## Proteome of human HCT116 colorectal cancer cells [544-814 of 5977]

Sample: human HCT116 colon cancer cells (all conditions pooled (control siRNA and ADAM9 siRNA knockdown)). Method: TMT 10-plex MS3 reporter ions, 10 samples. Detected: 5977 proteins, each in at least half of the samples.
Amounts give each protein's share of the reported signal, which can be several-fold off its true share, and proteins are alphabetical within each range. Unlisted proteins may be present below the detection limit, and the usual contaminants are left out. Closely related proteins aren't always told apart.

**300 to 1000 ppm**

| gene | accession | protein name |
| --- | --- | --- |
| A0A384MDZ8 | A0A384MDZ8 | Alpha-aminoadipic semialdehyde dehydrogenase |
| ABCF1 | Q8NE71 | ATP-binding cassette sub-family F member 1 |
| ABHD10 | Q9NUJ1 | Palmitoyl-protein thioesterase ABHD10, mitochondrial |
| ACACA | Q13085 | Acetyl-CoA carboxylase 1 |
| ACIN1 | Q9UKV3 | Apoptotic chromatin condensation inducer in the nucleus |
| ACTR3 | P61158 | Actin-related protein 3 |
| ADIRF | Q15847 | Adipogenesis regulatory factor |
| AFG3L2 | Q9Y4W6 | Mitochondrial inner membrane m-AAA protease component AFG3L2 |
| ALDH1B1 | P30837 | Aldehyde dehydrogenase X, mitochondrial |
| ALDH9A1 | P49189 | 4-trimethylaminobutyraldehyde dehydrogenase |
| ANP32E | Q9BTT0 | Acidic leucine-rich nuclear phosphoprotein 32 family member E |
| ANXA7 | P20073 | Annexin A7 |
| AP2A1 | O95782 | AP-2 complex subunit alpha-1 |
| APEH | P13798 | Acylamino-acid-releasing enzyme |
| ARHGAP18 | Q8N392 | Rho GTPase-activating protein 18 |
| ATP5ME | P56385 | ATP synthase F(0) complex subunit e, mitochondrial |
| ATP5PD | O75947 | ATP synthase peripheral stalk subunit d, mitochondrial |
| BCLAF1 | Q9NYF8 | Bcl-2-associated transcription factor 1 |
| CALU | O43852 | Calumenin |
| CAPG | P40121 | Macrophage-capping protein |
| CDC42 | P60953 | Cell division control protein 42 homolog |
| CLPX | O76031 | ATP-dependent clpX-like chaperone, mitochondrial |
| CNDP2 | Q96KP4 | Cytosolic non-specific dipeptidase |
| COPB2 | P35606 | Coatomer subunit beta' |
| CORO1C | Q9ULV4 | Coronin-1C |
| COTL1 | Q14019 | Coactosin-like protein |
| COX4I1 | P13073 | Cytochrome c oxidase subunit 4 isoform 1, mitochondrial |
| CRABP2 | P29373 | Cellular retinoic acid-binding protein 2 |
| CTPS1 | P17812 | CTP synthase 1 |
| CYRIB | Q9NUQ9 | CYFIP-related Rac1 interactor B |
| DCTN2 | Q13561 | Dynactin subunit 2 |
| DDOST | P39656 | Dolichyl-diphosphooligosaccharide--protein glycosyltransferase 48 kDa subunit |
| DDX19A | Q9NUU7 | ATP-dependent RNA helicase DDX19A |
| DECR1 | Q16698 | 2,4-dienoyl-CoA reductase [(3E)-enoyl-CoA-producing], mitochondrial |
| DLAT | P10515 | Dihydrolipoyllysine-residue acetyltransferase component of pyruvate dehydrogenase complex, mitochondrial |
| DNM2 | P50570 | Dynamin-2 |
| DSG2 | Q14126 | Desmoglein-2 |
| ECI1 | P42126 | Enoyl-CoA delta isomerase 1, mitochondrial |
| EIF2A | Q9BY44 | Eukaryotic translation initiation factor 2A |
| EIF3G | K7EL20 | Eukaryotic translation initiation factor 3 subunit G |
| EIF3H | O15372 | Eukaryotic translation initiation factor 3 subunit H |
| EIF3I | Q13347 | Eukaryotic translation initiation factor 3 subunit I |
| EIF3J | O75822 | Eukaryotic translation initiation factor 3 subunit J |
| EIF4B | P23588 | Eukaryotic translation initiation factor 4B |
| ELAVL1 | Q15717 | ELAV-like protein 1 |
| ELOB | Q15370 | Elongin-B |
| EPB41L2 | O43491 | Band 4.1-like protein 2 |
| ETF1 | P62495 | Eukaryotic peptide chain release factor subunit 1 |
| FEN1 | P39748 | Flap endonuclease 1 |
| FKBP3 | Q00688 | Peptidyl-prolyl cis-trans isomerase FKBP3 |
| FUS | P35637 | RNA-binding protein FUS |
| GEMIN5 | Q8TEQ6 | Gem-associated protein 5 |
| GLO1 | Q04760 | Lactoylglutathione lyase |
| GLRX3 | O76003 | Glutaredoxin-3 |
| GNL3 | Q9BVP2 | Guanine nucleotide-binding protein-like 3 |
| GPD2 | P43304 | Glycerol-3-phosphate dehydrogenase, mitochondrial |
| GSPT1 | P15170 | Eukaryotic peptide chain release factor GTP-binding subunit ERF3A |
| GSS | P48637 | Glutathione synthetase |
| GTPBP4 | Q9BZE4 | GTP-binding protein 4 |
| HCFC1 | A6NEM2 | Host cell factor 1 |
| HEL-S-273 | V9HW25 | Epididymis secretory protein Li 273 |
| HMGB2 | P26583 | High mobility group protein B2 |
| HNRNPA3 | P51991 | Heterogeneous nuclear ribonucleoprotein A3 |
| HNRNPUL2 | Q1KMD3 | Heterogeneous nuclear ribonucleoprotein U-like protein 2 |
| HSD17B10 | Q99714 | 3-hydroxyacyl-CoA dehydrogenase type-2 |
| HSD17B4 | P51659 | Peroxisomal multifunctional enzyme type 2 |
| IPO7 | O95373 | Importin-7 |
| ITGB4 | P16144 | Integrin beta-4 |
| LASP1 | Q14847 | LIM and SH3 domain protein 1 |
| LRBA | P50851 | Lipopolysaccharide-responsive and beige-like anchor protein |
| LRRC47 | Q8N1G4 | Leucine-rich repeat-containing protein 47 |
| LUC7L2 | Q9Y383 | Putative RNA-binding protein Luc7-like 2 |
| MACF1 | Q9UPN3 | Microtubule-actin cross-linking factor 1, isoforms 1/2/3/4/5 |
| MAGEB2 | O15479 | Melanoma-associated antigen B2 |
| MAPRE1 | Q15691 | Microtubule-associated protein RP/EB family member 1 |
| MAT2A | P31153 | S-adenosylmethionine synthase isoform type-2 |
| MCM2 | P49736 | DNA replication licensing factor MCM2 |
| MCM3 | P25205 | DNA replication licensing factor MCM3 |
| MCM6 | Q14566 | DNA replication licensing factor MCM6 |
| MYH14 | Q7Z406 | Myosin-14 |
| MYO6 | Q9UM54 | Unconventional myosin-VI |
| NACA | E9PAV3 | Nascent polypeptide-associated complex subunit alpha, muscle-specific form |
| NDUFS1 | P28331 | NADH-ubiquinone oxidoreductase 75 kDa subunit, mitochondrial |
| NLN | Q9BYT8 | Neurolysin, mitochondrial |
| NOC3L | Q8WTT2 | Nucleolar complex protein 3 homolog |
| NOP58 | Q9Y2X3 | Nucleolar protein 58 |
| NQO1 | P15559 | NAD(P)H dehydrogenase [quinone] 1 |
| NSFL1C | Q9UNZ2 | NSFL1 cofactor p47 |
| NSUN2 | Q08J23 | RNA cytosine C(5)-methyltransferase NSUN2 |
| PABPC4 | Q13310 | Polyadenylate-binding protein 4 |
| PAPSS1 | O43252 | Bifunctional 3'-phosphoadenosine 5'-phosphosulfate synthase 1 |
| PDAP1 | Q13442 | 28 kDa heat- and acid-stable phosphoprotein |
| PDLIM5 | Q96HC4 | PDZ and LIM domain protein 5 |
| PES1 | O00541 | Pescadillo homolog |
| PFDN2 | Q9UHV9 | Prefoldin subunit 2 |
| PFDN5 | Q99471 | Prefoldin subunit 5 |
| PNP | P00491 | Purine nucleoside phosphorylase |
| PPAT | Q06203 | Amidophosphoribosyltransferase |
| PPID | Q08752 | Peptidyl-prolyl cis-trans isomerase D |
| PPM1G | O15355 | Protein phosphatase 1G |
| PREP | P48147 | Prolyl endopeptidase |
| PRPF19 | Q9UMS4 | Pre-mRNA-processing factor 19 |
| PRPF40A | O75400 | Pre-mRNA-processing factor 40 homolog A |
| PRPF6 | O94906 | Pre-mRNA-processing factor 6 |
| PSMA3 | P25788 | Proteasome subunit alpha type-3 |
| PSMA4 | P25789 | Proteasome subunit alpha type-4 |
| PSMB5 | P28074 | Proteasome subunit beta type-5 |
| PSMC6 | P62333 | 26S proteasome regulatory subunit 10B |
| PSMD12 | O00232 | 26S proteasome non-ATPase regulatory subunit 12 |
| PSMD4 | P55036 | 26S proteasome non-ATPase regulatory subunit 4 |
| PSMD6 | Q15008 | 26S proteasome non-ATPase regulatory subunit 6 |
| PYGB | P11216 | Glycogen phosphorylase, brain form |
| RCC1 | P18754 | Regulator of chromosome condensation |
| RCC2 | Q9P258 | Protein RCC2 |
| RPL19 | P84098 | Large ribosomal subunit protein eL19 |
| RPL22 | P35268 | Large ribosomal subunit protein eL22 |
| RPL26/RPL26L1 | P61254 | Large ribosomal subunit protein uL24 |
| RPL36 | Q9Y3U8 | Large ribosomal subunit protein eL36 |
| RPL38 | P63173 | Large ribosomal subunit protein eL38 |
| RPN2 | P04844 | Dolichyl-diphosphooligosaccharide--protein glycosyltransferase subunit 2 |
| RPS20 | P60866 | Small ribosomal subunit protein uS10 |
| RPS5 | P46782 | Small ribosomal subunit protein uS7 |
| RRM1 | P23921 | Ribonucleoside-diphosphate reductase large subunit |
| SAE1 | Q9UBE0 | SUMO-activating enzyme subunit 1 |
| SAR1A | Q9NR31 | Small COPII coat GTPase SAR1A |
| SART3 | Q15020 | Spliceosome associated factor 3, U4/U6 recycling protein |
| SCP2 | P22307 | Sterol carrier protein 2 |
| SEPTIN2 | Q15019 | Septin-2 |
| SEPTIN7 | Q16181 | Septin-7 |
| SERPINB1 | P30740 | Leukocyte elastase inhibitor |
| SERPINB5 | P36952 | Serpin B5 |
| SH3KBP1 | Q96B97 | SH3 domain-containing kinase-binding protein 1 |
| SKP1 | P63208 | S-phase kinase-associated protein 1 |
| SLC16A3 | O15427 | Monocarboxylate transporter 4 |
| SMC1A | Q14683 | Structural maintenance of chromosomes protein 1A |
| SMC3 | Q9UQE7 | Structural maintenance of chromosomes protein 3 |
| SNRPA | P09012 | U1 small nuclear ribonucleoprotein A |
| SNRPD3 | P62318 | Small nuclear ribonucleoprotein Sm D3 |
| SNRPN/SNRPB | P63162 | Small nuclear ribonucleoprotein-associated protein N |
| SNU13 | P55769 | NHP2-like protein 1 |
| SORD | Q00796 | Sorbitol dehydrogenase |
| SRP54 | P61011 | Signal recognition particle subunit SRP54 |
| SRP72 | O76094 | Signal recognition particle subunit SRP72 |
| SRP9 | P49458 | Signal recognition particle 9 kDa protein |
| SRRM1 | Q8IYB3 | Serine/arginine repetitive matrix protein 1 |
| SRRT | Q9BXP5 | Serrate RNA effector molecule homolog |
| SRSF2 | Q01130 | Serine/arginine-rich splicing factor 2 |
| SSBP1 | Q04837 | Single-stranded DNA-binding protein, mitochondrial |
| SUB1 | P53999 | Activated RNA polymerase II transcriptional coactivator p15 |
| SUCLG2 | Q96I99 | Succinate--CoA ligase [GDP-forming] subunit beta, mitochondrial |
| SUGT1 | Q9Y2Z0 | Protein SGT1 homolog |
| TAGLN2 | P37802 | Transgelin-2 |
| TCEA1 | P23193 | Transcription elongation factor A protein 1 |
| TES | Q9UGI8 | Testin |
| TIMM44 | O43615 | Mitochondrial import inner membrane translocase subunit TIM44 |
| TKFC | Q3LXA3 | Triokinase/FMN cyclase |
| TNPO1 | Q92973 | Transportin-1 |
| TXNL1 | O43396 | Thioredoxin-like protein 1 |
| TXNRD1 | Q16881 | Thioredoxin reductase 1, cytoplasmic |
| UBA2 | Q9UBT2 | SUMO-activating enzyme subunit 2 |
| UBA6 | A0AVT1 | Ubiquitin-like modifier-activating enzyme 6 |
| UBAP2L | Q14157 | Ubiquitin-associated protein 2-like |
| UPF1 | Q92900 | Regulator of nonsense transcripts 1 |
| USO1 | O60763 | General vesicular transport factor p115 |
| USP5 | P45974 | Ubiquitin carboxyl-terminal hydrolase 5 |
| VBP1 | P61758 | Prefoldin subunit 3 |
| VPS35 | Q96QK1 | Vacuolar protein sorting-associated protein 35 |
| YBX1 | P67809 | Y-box-binding protein 1 |
| YWHAB | P31946 | 14-3-3 protein beta/alpha |
| YWHAQ | P27348 | 14-3-3 protein theta |

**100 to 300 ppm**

| symbol | accession | protein name |
| --- | --- | --- |
| A8K3Y5 | A8K3Y5 | Cell growth-regulating nucleolar protein |
| ACO2 | Q99798 | Aconitate hydratase, mitochondrial |
| ACOT9 | Q9Y305 | Acyl-coenzyme A thioesterase 9, mitochondrial |
| AKR1A1 | P14550 | Aldo-keto reductase family 1 member A1 |
| AP3B1 | O00203 | AP-3 complex subunit beta-1 |
| APMAP | Q9HDC9 | Adipocyte plasma membrane-associated protein |
| ARHGDIA | P52565 | Rho GDP-dissociation inhibitor 1 |
| ARPC2 | O15144 | Actin-related protein 2/3 complex subunit 2 |
| ATXN2L | Q8WWM7 | Ataxin-2-like protein |
| BCCIP | Q9P287 | BRCA2 and CDKN1A-interacting protein |
| BLMH | Q13867 | Bleomycin hydrolase |
| BZW2 | Q9Y6E2 | eIF5-mimic protein 1 |
| CALD1 | E7EX44 | Caldesmon 1 |
| CAST | A0A6Q8PH20 | Calpastatin |
| CD44 | P16070 | CD44 antigen |
| CDC5L | Q99459 | Cell division cycle 5-like protein |
| CHCHD3 | Q9NX63 | MICOS complex subunit MIC19 |
| CLTA | P09496 | Clathrin light chain A |
| CPNE1 | Q99829 | Copine-1 |
| CSNK2A1/CSNK2A3 | P68400 | Casein kinase II subunit alpha |
| DBN1 | Q16643 | Drebrin |
| DCTN1 | Q14203 | Dynactin subunit 1 |
| DDX27 | Q96GQ7 | Probable ATP-dependent RNA helicase DDX27 |
| DEK | P35659 | Protein DEK |
| DHX30 | Q7L2E3 | ATP-dependent RNA helicase DHX30 |
| DNAJA2 | O60884 | DnaJ homolog subfamily A member 2 |
| DNAJC8 | O75937 | DnaJ homolog subfamily C member 8 |
| DPP3 | Q9NY33 | Dipeptidyl peptidase 3 |
| DRG1 | Q9Y295 | Developmentally-regulated GTP-binding protein 1 |
| ECPAS | Q5VYK3 | Proteasome adapter and scaffold protein ECM29 |
| EFHD2 | Q96C19 | EF-hand domain-containing protein D2 |
| EHD4 | Q9H223 | EH domain-containing protein 4 |
| EIF3D | O15371 | Eukaryotic translation initiation factor 3 subunit D |
| EIF4H | Q15056 | Eukaryotic translation initiation factor 4H |
| ELAC2 | Q9BQ52 | Zinc phosphodiesterase ELAC protein 2 |
| ERH | P84090 | Enhancer of rudimentary homolog |
| ERO1A | Q96HE7 | ERO1-like protein alpha |
| ESYT1 | Q9BSJ8 | Extended synaptotagmin-1 |
| EXOSC10 | Q01780 | Exosome complex component 10 |
| FDXR | P22570 | NADPH:adrenodoxin oxidoreductase, mitochondrial |
| FLII | Q13045 | Protein flightless-1 homolog |
| GNPDA1 | P46926 | Glucosamine-6-phosphate deaminase 1 |
| GRB2 | P62993 | Growth factor receptor-bound protein 2 |
| GSN | P06396 | Gelsolin |
| H2BC21/H2BC11/H2BC3/… | Q16778 | Histone H2B type 2-E |
| HPRT1 | P00492 | Hypoxanthine-guanine phosphoribosyltransferase |
| IGF2BP2 | Q9Y6M1 | Insulin-like growth factor 2 mRNA-binding protein 2 |
| ITGA2 | P17301 | Integrin alpha-2 |
| JUP | P14923 | Junction plakoglobin |
| KRAS | P01116 | GTPase KRas |
| KRT7 | P08729 | Keratin, type II cytoskeletal 7 |
| LRRFIP1 | Q32MZ4 | Leucine-rich repeat flightless-interacting protein 1 |
| MARCKSL1 | P49006 | MARCKS-related protein |
| MCM5 | P33992 | DNA replication licensing factor MCM5 |
| MTREX | P42285 | Exosome RNA helicase MTR4 |
| MYL12B/MYL12A | O14950 | Myosin regulatory light chain 12B |
| NAA50 | Q9GZZ1 | N-alpha-acetyltransferase 50 |
| NUCKS1 | Q9H1E3 | Nuclear ubiquitous casein and cyclin-dependent kinase substrate 1 |
| NUP210 | Q8TEM1 | Nuclear pore membrane glycoprotein 210 |
| NUP54 | Q7Z3B4 | Nucleoporin p54 |
| OPA1 | O60313 | Dynamin-like GTPase OPA1, mitochondrial |
| PDCD5 | O14737 | Programmed cell death protein 5 |
| PLS1 | Q14651 | Plastin-1 |
| PNN | Q9H307 | Pinin |
| PPL | O60437 | Periplakin |
| PPP3CA | Q08209 | Protein phosphatase 3 catalytic subunit alpha |
| PRKAR1A | P10644 | cAMP-dependent protein kinase type I-alpha regulatory subunit |
| PSMA5 | P28066 | Proteasome subunit alpha type-5 |
| PSMB7 | Q99436 | Proteasome subunit beta type-7 |
| PSME2 | Q9UL46 | Proteasome activator complex subunit 2 |
| PSME3 | P61289 | Proteasome activator complex subunit 3 |
| PYCR2 | Q96C36 | Pyrroline-5-carboxylate reductase 2 |
| RAB6A | P20340 | Ras-related protein Rab-6A |
| RAP1B/RAP1BL | P61224 | Ras-related protein Rap-1b |
| RBBP4 | Q09028 | Histone-binding protein RBBP4 |
| RBM14 | Q96PK6 | RNA-binding protein 14 |
| RBM25 | P49756 | RNA-binding protein 25 |
| RDX | P35241 | Radixin |
| RPL36A | P83881 | Large ribosomal subunit protein eL42 |
| RRP12 | Q5JTH9 | RRP12-like protein |
| RTRAF | Q9Y224 | RNA transcription, translation and transport factor protein |
| S100A13 | Q99584 | Protein S100-A13 |
| S100A14 | Q9HCY8 | Protein S100-A14 |
| SDHA | P31040 | Succinate dehydrogenase [ubiquinone] flavoprotein subunit, mitochondrial |
| SEC23IP | Q9Y6Y8 | SEC23-interacting protein |
| SEPTIN11 | Q9NVA2 | Septin-11 |
| SERPINB9 | P50453 | Serpin B9 |
| SGTA | O43765 | Small glutamine-rich tetratricopeptide repeat-containing protein alpha |
| SLC25A6 | P12236 | ADP/ATP translocase 3 |
| SNRPG/SNRPGP15 | P62308 | Small nuclear ribonucleoprotein G |
| SNX1 | Q13596 | Sorting nexin-1 |
| SRPRB | Q9Y5M8 | Signal recognition particle receptor subunit beta |
| STAT1 | P42224 | Signal transducer and activator of transcription 1-alpha/beta |
| STT3A | P46977 | Dolichyl-diphosphooligosaccharide--protein glycosyltransferase subunit STT3A |
| THOP1 | P52888 | Thimet oligopeptidase |
| TJP1 | Q07157 | Tight junction protein 1 |
| TMOD3 | Q9NYL9 | Tropomodulin-3 |
| UGDH | O60701 | UDP-glucose 6-dehydrogenase |
| XRN2 | Q9H0D6 | 5'-3' exoribonuclease 2 |
| YWHAH | Q04917 | 14-3-3 protein eta |
| ZYX | Q15942 | Zyxin |